# UTP23 (UTP23 small subunit processome component), Gallus gallus [A0A8V0Y428]

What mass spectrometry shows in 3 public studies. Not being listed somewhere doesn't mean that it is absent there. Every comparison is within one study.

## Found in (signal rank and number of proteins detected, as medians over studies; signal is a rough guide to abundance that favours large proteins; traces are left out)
- midbrain: no. 3200 of 5800 (1 study)
- DT40 cells: no. 3200 of 5100 (2 studies, 2300 to 4100)

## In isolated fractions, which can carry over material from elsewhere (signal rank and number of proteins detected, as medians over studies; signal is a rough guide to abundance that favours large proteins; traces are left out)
- DT40 cells, chromatin: no. 770 of 4200 (1 study)